**LPE-N (FA 18:1)16:0**

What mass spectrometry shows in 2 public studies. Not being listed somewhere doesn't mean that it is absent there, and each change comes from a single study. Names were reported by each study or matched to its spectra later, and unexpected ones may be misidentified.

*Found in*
  whole body (Haemonchus contortus); 1 study
  intestinal lumen (Homo sapiens); 1 study
  stool (Homo sapiens); 1 study